**BT_0488 2-dehydro-3-deoxygluconokinase in Bacteroides thetaiotaomicron**

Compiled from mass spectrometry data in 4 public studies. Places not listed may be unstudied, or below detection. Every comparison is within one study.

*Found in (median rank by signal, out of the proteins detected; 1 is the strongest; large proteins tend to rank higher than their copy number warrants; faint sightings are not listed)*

* cultured cells  rank 340 of 2000 (3 studies, 160 to 530)
* cultured cells (Bacteroides thetaiotaomicron with Agathobacter rectalis)  rank 390 of 2000 (1 study)

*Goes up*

* egg-white protein vs glucose as sole carbon source — Bacteroides thetaiotaomicron VPI-5482 cultures in minimal medium — 4.6x (n=3)
* mucin vs glucose as sole carbon source — Bacteroides thetaiotaomicron VPI-5482 cultures in minimal medium — 20x (n=3)
* soy protein vs glucose as sole carbon source — Bacteroides thetaiotaomicron VPI-5482 cultures in minimal medium — 10x (n=3)
* yeast protein vs glucose as sole carbon source — Bacteroides thetaiotaomicron VPI-5482 cultures in minimal medium — 3x (n=3)

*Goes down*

* rokA deletion in ppGpp0 background vs ppGpp0 alone — whole cells of Bacteroides thetaiotaomicron VPI-5482 — 1.8x (n=6)